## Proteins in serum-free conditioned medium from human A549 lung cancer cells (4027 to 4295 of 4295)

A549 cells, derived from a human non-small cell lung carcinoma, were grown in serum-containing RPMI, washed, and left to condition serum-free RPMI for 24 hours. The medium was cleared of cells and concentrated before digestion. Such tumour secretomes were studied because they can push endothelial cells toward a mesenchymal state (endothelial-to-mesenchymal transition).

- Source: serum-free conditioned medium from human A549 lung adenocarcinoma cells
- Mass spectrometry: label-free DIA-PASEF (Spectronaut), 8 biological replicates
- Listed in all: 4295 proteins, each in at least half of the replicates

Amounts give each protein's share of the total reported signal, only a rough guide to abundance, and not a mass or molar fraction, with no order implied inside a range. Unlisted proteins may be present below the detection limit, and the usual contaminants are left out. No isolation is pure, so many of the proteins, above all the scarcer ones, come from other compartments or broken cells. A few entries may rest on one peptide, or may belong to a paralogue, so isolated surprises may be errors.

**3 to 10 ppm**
gene	protein_name	annotated_in
ABITRAM	Protein Abitram	nucleus and cell projection
ABLIM1	Actin-binding LIM protein 1	cytoplasm and cytoskeleton
ACP3	Prostatic acid phosphatase	secreted and cell membrane
ADGRA3	Adhesion G protein-coupled receptor A3	membrane
ADGRL1	Adhesion G protein-coupled receptor L1	cell membrane and cell projection
AGAP3	Arf-GAP with GTPase, ANK repeat and PH domain-containing protein 3	cytoplasm
AIFM2	Ferroptosis suppressor protein 1	lipid droplet and cell membrane
AKT1	RAC-alpha serine/threonine-protein kinase	cytoplasm and nucleus
ANAPC2	Anaphase-promoting complex subunit 2	
ARAF	Serine/threonine-protein kinase A-Raf	
ARHGEF10	Rho guanine nucleotide exchange factor 10	
ARID2	AT-rich interactive domain-containing protein 2	nucleus
ASAP2	Arf-GAP with SH3 domain, ANK repeat and PH domain-containing protein 2	cytoplasm and Golgi
ATF7	Cyclic AMP-dependent transcription factor ATF-7	nucleus and nucleoplasm
AURKB	Aurora kinase B	nucleus and chromosome
BAD	Bcl2-associated agonist of cell death	mitochondrion and cytoplasm
BLOC1S3	Biogenesis of lysosome-related organelles complex 1 subunit 3	cytoplasm
BRIX1	Ribosome biogenesis protein BRX1 homolog	nucleus and nucleolus
BTN2A1/BTN2A2	Butyrophilin subfamily 2 member A1	membrane
C11orf98	Uncharacterized protein C11orf98	
C1orf50	Uncharacterized protein C1orf50	
CAAP1	Caspase activity and apoptosis inhibitor 1	
CALCOCO2	Calcium-binding and coiled-coil domain-containing protein 2	cytoplasm and perinuclear region
CAPN7	Calpain-7	nucleus
CASP6	Caspase-6	cytoplasm and nucleus
CASTOR2	Cytosolic arginine sensor for mTORC1 subunit 2	cytoplasm and cytosol
CCDC47	PAT complex subunit CCDC47	endoplasmic reticulum and rough endoplasmic reticulum membrane
CCDC88A	Girdin	cell membrane and cytoplasm
CDCA3	Cell division cycle-associated protein 3	cytoplasm and cytosol
CDK8	Cyclin-dependent kinase 8	nucleus
CEACAM1	Cell adhesion molecule CEACAM1	cell membrane and lateral cell membrane
CEACAM5	Cell adhesion molecule CEACAM5	cell membrane and apical cell membrane
CENPS	Centromere protein S	nucleus and chromosome
CEP41	Centrosomal protein of 41 kDa	cytoplasm and cytoskeleton
CEP55	Centrosomal protein of 55 kDa	cytoplasm and cytoskeleton
CETN3	Centrin-3	cytoplasm and cytoskeleton
CNOT11	CCR4-NOT transcription complex subunit 11	cytoplasm and nucleus
COG6	Conserved oligomeric Golgi complex subunit 6	Golgi
COIL	Coilin	nucleus and cajal body
COX5A	Cytochrome c oxidase subunit 5A, mitochondrial	mitochondrion
CTDP1	RNA polymerase II subunit A C-terminal domain phosphatase	nucleus and cytoplasm
CTSO	Cathepsin O	lysosome
CTTNBP2NL	CTTNBP2 N-terminal-like protein	cell projection and lamellipodium
CUEDC2	CUE domain-containing protein 2	cytoplasm and nucleus
CWC15	Spliceosome-associated protein CWC15 homolog	nucleus
DCAF8	DDB1- and CUL4-associated factor 8	nucleus and cytoplasm
DCTN5	Dynactin subunit 5	cytoplasm and cytoskeleton
DGCR2	Integral membrane protein DGCR2/IDD	membrane
DHX38	Pre-mRNA-splicing factor ATP-dependent RNA helicase PRP16	nucleus
DIAPH2	Protein diaphanous homolog 2	cytoplasm and cytosol
DNAJC12	DnaJ homolog subfamily C member 12	cytoplasm
DNLZ	DNL-type zinc finger protein	mitochondrion
DUS2	tRNA-dihydrouridine(20) synthase [NAD(P)+]-like	cytoplasm and endoplasmic reticulum
EIF4E2	Eukaryotic translation initiation factor 4E type 2	cytoplasm and p-body
ELOA	Elongin-A	nucleus
EMC10	ER membrane protein complex subunit 10	endoplasmic reticulum and secreted
ERCC5	DNA excision repair protein ERCC-5	nucleus and chromosome
ESYT2	Extended synaptotagmin-2	cell membrane and endoplasmic reticulum
FBXO6	F-box only protein 6	cytoplasm
FCHO2	F-BAR domain only protein 2	membrane and clathrin-coated pit
FKBP14	Peptidyl-prolyl cis-trans isomerase FKBP14	endoplasmic reticulum
GID8	Glucose-induced degradation protein 8 homolog	cytoplasm and nucleus
GLUL	Glutamine synthetase	cytoplasm and cytosol
GLYR1	Cytokine-like nuclear factor N-PAC	nucleus and chromosome
GNG5	Guanine nucleotide-binding protein G(I)/G(S)/G(O) subunit gamma-5	cell membrane
GPR180	Integral membrane protein GPR180	membrane
GSPT2	Eukaryotic peptide chain release factor GTP-binding subunit ERF3B	cytoplasm
HINT3	Adenosine 5'-monophosphoramidase HINT3	cytoplasm and nucleus
HS6ST2	Heparan-sulfate 6-O-sulfotransferase 2	membrane
HSPB8	Heat shock protein beta-8	cytoplasm and nucleus
HTT	Huntingtin	cytoplasm and nucleus
IMPACT	Protein IMPACT	cytoplasm
INTS9	Integrator complex subunit 9	nucleus and cytoplasm
ISG15	Ubiquitin-like protein ISG15	cytoplasm and secreted
ITGB4	Integrin beta-4	cell membrane and cell junction
KIAA1143	Uncharacterized protein KIAA1143	
KIDINS220	Kinase D-interacting substrate of 220 kDa	membrane and late endosome
KRR1	KRR1 small subunit processome component homolog	nucleus and nucleolus
LEO1	RNA polymerase-associated protein LEO1	nucleus
LLGL2	LLGL scribble cell polarity complex component 2	cytoplasm
LRP4	Low-density lipoprotein receptor-related protein 4	cell membrane
LRWD1	Leucine-rich repeat and WD repeat-containing protein 1	nucleus and chromosome
LSR	Lipolysis-stimulated lipoprotein receptor	cell membrane and cell junction
LTBR	Tumor necrosis factor receptor superfamily member 3	membrane
LTV1	Protein LTV1 homolog	cytoplasm
MAP4K4	Mitogen-activated protein kinase kinase kinase kinase 4	cytoplasm
MAPT	Microtubule-associated protein tau	cytoplasm and cytosol
MDN1	Midasin	nucleus and nucleolus
MEN1	Menin	nucleus
MICALL1	MICAL-like protein 1	recycling endosome membrane and late endosome membrane
MIF4GD	MIF4G domain-containing protein	cytoplasm and nucleus
MITD1	MIT domain-containing protein 1	late endosome membrane and midbody
MMP24OS	Protein MMP24OS	
MRFAP1	MORF4 family-associated protein 1	nucleus and cytoplasm
MRTFB	Myocardin-related transcription factor B	nucleus
Msrb3	Methionine-R-sulfoxide reductase B3, mitochondrial	endoplasmic reticulum
MTAP	S-methyl-5'-thioadenosine phosphorylase	cytoplasm and nucleus
MYH11	Myosin-11	melanosome
MYO6	Unconventional myosin-VI	Golgi and nucleus
NCAPD3	Condensin-2 complex subunit D3	nucleus
NCDN	Neurochondrin	cytoplasm and cytosol
NCOR1	Nuclear receptor corepressor 1	nucleus
NIPBL	Nipped-B-like protein	nucleus and chromosome
NLGN2	Neuroligin-2	cell membrane and postsynaptic cell membrane
NR3C1	Glucocorticoid receptor	cytoplasm and nucleus
NSRP1	Nuclear speckle splicing regulatory protein 1	nucleus
OXR1	Oxidation resistance protein 1	mitochondrion
PANK4	4'-phosphopantetheine phosphatase	cytoplasm
PCCA	Propionyl-CoA carboxylase alpha chain, mitochondrial	mitochondrion
PCCB	Propionyl-CoA carboxylase beta chain, mitochondrial	mitochondrion
PDPK1/PDPK2P	3-phosphoinositide-dependent protein kinase 1	cytoplasm and nucleus
PHRF1	PHD and RING finger domain-containing protein 1	
PITPNM1	Membrane-associated phosphatidylinositol transfer protein 1	cytoplasm and Golgi
PMS1	PMS1 protein homolog 1	nucleus
POGZ	Pogo transposable element with ZNF domain	nucleus and chromosome
PPAN	Suppressor of SWI4 1 homolog	nucleus and nucleolus
PPIL2	RING-type E3 ubiquitin-protein ligase PPIL2	nucleus
PPP4R1	Serine/threonine-protein phosphatase 4 regulatory subunit 1	
PRMT7	Protein arginine N-methyltransferase 7	cytoplasm and cytosol
RAB23	Ras-related protein Rab-23	cell membrane and cytoplasm
RABGAP1L	Rab GTPase-activating protein 1-like	cytoplasmic vesicle and early endosome
RBM15	RNA-binding protein 15	nucleus and nucleoplasm
RBM47	RNA-binding protein 47	nucleus and cytoplasm
RDH13	Retinol dehydrogenase 13	mitochondrion
RNASEH2A	Ribonuclease H2 subunit A	nucleus
RPAP1	RNA polymerase II-associated protein 1	nucleus
S1PR3	Sphingosine 1-phosphate receptor 3	cell membrane
SEC63	Translocation protein SEC63 homolog	endoplasmic reticulum
SLC12A7	Solute carrier family 12 member 7	cell membrane
SLITRK6	SLIT and NTRK-like protein 6	cell membrane
SMG1	Serine/threonine-protein kinase SMG1	nucleus and cytoplasm
SMTN	Smoothelin	cytoplasm and cytoskeleton
SNUPN	Snurportin-1	nucleus and cytoplasm
SP1	Transcription factor Sp1	nucleus and cytoplasm
SPANXB1	Sperm protein associated with the nucleus on the X chromosome B1	cytoplasm and nucleus
SPATS2L	SPATS2-like protein	cytoplasm and nucleus
SS18	Protein SSXT	nucleus
STRA6	Receptor for retinol uptake STRA6	cell membrane
SUOX	Sulfite oxidase, mitochondrial	mitochondrion
SYNPO	Synaptopodin	cytoplasm and cytoskeleton
SYNRG	Synergin gamma	cytoplasm and Golgi
TASOR2	Protein TASOR 2	
TATDN3	Deoxyribonuclease TATDN3	nucleus
TBC1D24	TBC1 domain family member 24	cell membrane and cytoplasm
TBL3	Transducin beta-like protein 3	nucleus and nucleolus
TCEAL3	Transcription elongation factor A protein-like 3	nucleus
TCP11L1	T-complex protein 11-like protein 1	
TFDP1	Transcription factor Dp-1	nucleus and cytoplasm
TFF3	Trefoil factor 3	secreted and extracellular space
THBD	Thrombomodulin	membrane
TIMM50	Mitochondrial import inner membrane translocase subunit TIM50	mitochondrion and nucleus
TM4SF20	Transmembrane 4 L6 family member 20	membrane and endoplasmic reticulum
TMEM30A	Cell cycle control protein 50A	membrane and cell membrane
TNS4	Tensin-4	cell junction and focal adhesion
TOMM22	Mitochondrial import receptor subunit TOM22 homolog	mitochondrion
TRAPPC6B	Trafficking protein particle complex subunit 6B	Golgi and endoplasmic reticulum
TRIM33	E3 ubiquitin-protein ligase TRIM33	nucleus
TRIP12	E3 ubiquitin-protein ligase TRIP12	nucleus and nucleoplasm
TUBG1	Tubulin gamma-1 chain	cytoplasm and cytoskeleton
UBR1	E3 ubiquitin-protein ligase UBR1	cytoplasm and cytosol
UPF3B	Regulator of nonsense transcripts 3B	nucleus and cytoplasm
UTP15	U3 small nucleolar RNA-associated protein 15 homolog	nucleus and nucleolus
VAMP8	Vesicle-associated membrane protein 8	lysosome and early endosome membrane
VCPIP1	Deubiquitinating protein VCPIP1	nucleus and cytoplasm
VDAC3	Non-selective voltage-gated ion channel VDAC3	mitochondrion and membrane
VPS33A	Vacuolar protein sorting-associated protein 33A	cytoplasmic vesicle and late endosome membrane
VPS37A	Vacuolar protein sorting-associated protein 37A	late endosome membrane and nucleus
VPS37B	Vacuolar protein sorting-associated protein 37B	late endosome membrane
WAC	WW domain-containing adapter protein with coiled-coil	nucleus
WASH3P/WASH2P	Putative WAS protein family homolog 3	early endosome and early endosome membrane
WASHC2C	WASH complex subunit 2C	early endosome membrane and cell membrane
YY1	Transcriptional repressor protein YY1	nucleus
ZCRB1	Zinc finger CCHC-type and RNA-binding motif-containing protein 1	nucleus and nucleoplasm
ZFAND5	AN1-type zinc finger protein 5	cytoplasm
ZNF598	E3 ubiquitin-protein ligase ZNF598	cytoplasm and cytosol
ZNF622	Cytoplasmic 60S subunit biogenesis factor ZNF622	cytoplasm and nucleus
ZNHIT6	Box C/D snoRNA protein 1	

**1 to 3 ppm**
symbol	name	annotated_in
ABL1	Tyrosine-protein kinase ABL1	cytoplasm and cytoskeleton
AGPS	Alkyldihydroxyacetonephosphate synthase, peroxisomal	peroxisome
APC	Adenomatous polyposis coli protein	cell junction and adherens junction
ARL6IP4	ADP-ribosylation factor-like protein 6-interacting protein 4	nucleus and nucleolus
ATN1	Atrophin-1	nucleus and cytoplasm
ATPAF1	ATP synthase mitochondrial F1 complex assembly factor 1	mitochondrion
BCAS1	Breast carcinoma-amplified sequence 1	cytoplasm
CACNA1S	Voltage-dependent L-type calcium channel subunit alpha-1S	cell membrane and sarcolemma
CACUL1	CDK2-associated and cullin domain-containing protein 1	
CASC3	Protein CASC3	cytoplasm and perinuclear region
CHTOP	Chromatin target of PRMT1 protein	nucleus and nucleolus
COLEC12	Collectin-12	membrane
COQ9	Ubiquinone biosynthesis protein COQ9, mitochondrial	mitochondrion
DDX51	ATP-dependent RNA helicase DDX51	nucleus and nucleolus
DNMT3A	DNA (cytosine-5)-methyltransferase 3A	nucleus and chromosome
DNTTIP2	Deoxynucleotidyltransferase terminal-interacting protein 2	nucleus and nucleolus
DPH3	Diphthamide biosynthesis protein 3	cytoplasm and nucleus
DRAP1	Dr1-associated corepressor	nucleus
DTX3L	E3 ubiquitin-protein ligase DTX3L	cytoplasm and nucleus
EP400	E1A-binding protein p400	nucleus
ERLIN1	Erlin-1	endoplasmic reticulum
FARP1	FERM, ARHGEF and pleckstrin domain-containing protein 1	cell membrane and synapse
FGF2	Fibroblast growth factor 2	secreted and nucleus
FYCO1	FYVE and coiled-coil domain-containing protein 1	cytoplasmic vesicle and autophagosome
FZD6	Frizzled-6	membrane and cell membrane
GMNN	Geminin	cytoplasm and nucleus
GTF3C1	General transcription factor 3C polypeptide 1	nucleus
GYS1	Glycogen [starch] synthase, muscle	
HOMER3	Homer protein homolog 3	cytoplasm and postsynaptic density
IRF2BP1	Interferon regulatory factor 2-binding protein 1	nucleus
ITPRID2	Protein ITPRID2	cytoplasm
KRI1	Protein KRI1 homolog	
LEPROT	Leptin receptor gene-related protein	Golgi and endosome membrane
LHFPL2	LHFPL tetraspan subfamily member 2 protein	membrane
LYAR	Cell growth-regulating nucleolar protein	nucleus and nucleolus
MARK3	MAP/microtubule affinity-regulating kinase 3	cell membrane and cell projection
MED1	Mediator of RNA polymerase II transcription subunit 1	nucleus
METTL2A	tRNA N(3)-cytidine methyltransferase METTL2A	cytoplasm
MLF2	Myeloid leukemia factor 2	cytoplasm and nucleus
MRGBP	MRG/MORF4L-binding protein	nucleus
MTR	Methionine synthase	cytoplasm
MUC1	Mucin-1	apical cell membrane and secreted
NECTIN4	Nectin-4	cell membrane and cell junction
NEMF	Ribosome quality control complex subunit NEMF	cytoplasm and cytosol
OCC1	Overexpressed in colon carcinoma 1 protein	
OPTN	Optineurin	cytoplasm and perinuclear region
PANK2	Pantothenate kinase 2, mitochondrial	mitochondrion and nucleus
PHF23	PHD finger protein 23	nucleus and cytoplasm
PKP4	Plakophilin-4	cell junction and desmosome
PLCD3	1-phosphatidylinositol 4,5-bisphosphate phosphodiesterase delta-3	membrane and cytoplasm
PRKAR1B	cAMP-dependent protein kinase type I-beta regulatory subunit	cell membrane
PSG4	Pregnancy-specific beta-1-glycoprotein 4	secreted
PTX3	Pentraxin-related protein PTX3	secreted
RAB6C	Ras-related protein Rab-6C	nucleus and cytoplasm
RALGAPB	Ral GTPase-activating protein subunit beta	
RBM34	RNA-binding protein 34	nucleus and nucleolus
RBPMS	RNA-binding protein with multiple splicing	nucleus and cytoplasm
RFC3	Replication factor C subunit 3	nucleus
RING1	E3 ubiquitin-protein ligase RING1	nucleus
RPL37	Large ribosomal subunit protein eL37	cytoplasm
RPP25	Ribonuclease P protein subunit p25	nucleus and nucleolus
RPRD2	Regulation of nuclear pre-mRNA domain-containing protein 2	
RRP15	RRP15-like protein	
SAMD1	Sterile alpha motif domain-containing protein 1	nucleus and chromosome
SBNO1/SBNO2	Protein strawberry notch homolog 1	nucleus
SCRN3	Secernin-3	
SLC9A1	Sodium/hydrogen exchanger 1	cell membrane and basolateral cell membrane
SLX9	Ribosome biogenesis protein SLX9 homolog	nucleus and nucleolus
SMARCAD1	SWI/SNF-related matrix-associated actin-dependent regulator of chromatin subfamily A containing DEAD/H box 1	nucleus and chromosome
TAF4	Transcription initiation factor TFIID subunit 4	nucleus
TAF8	Transcription initiation factor TFIID subunit 8	nucleus and cytoplasm
TBL2	Transducin beta-like protein 2	
TIA1	Cytotoxic granule associated RNA binding protein TIA1	nucleus and cytoplasm
TMF1	TATA element modulatory factor	cytoplasm and nucleus
TMX2	Thioredoxin-related transmembrane protein 2	endoplasmic reticulum and mitochondrion
TMX3	Protein disulfide-isomerase TMX3	endoplasmic reticulum
TSC2	Tuberin	lysosome and cytoplasm
TTK	Dual specificity protein kinase TTK	
TTYH3	Protein tweety homolog 3	cell membrane
UBE2E2	Ubiquitin-conjugating enzyme E2 E2	
UNC93B1	Protein unc-93 homolog B1	endoplasmic reticulum and endosome
WASH6P	WAS protein family homolog 6	early endosome membrane and recycling endosome membrane
ZNF835	Zinc finger protein 835	nucleus

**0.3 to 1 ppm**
gene	description	annotated_in
ATP7A	Copper-transporting ATPase 1	Golgi and cell membrane
C1orf174	UPF0688 protein C1orf174	nucleus
CYBA	Cytochrome b-245 light chain	cell membrane
DDX24	ATP-dependent RNA helicase DDX24	cytoplasm and nucleus
GPRIN2	G protein-regulated inducer of neurite outgrowth 2	
KLC4	Kinesin light chain 4	cytoplasm and cytoskeleton
PBX1	Pre-B-cell leukemia transcription factor 1	nucleus
RSRC2	Arginine/serine-rich coiled-coil protein 2	
SSX3	Protein SSX3	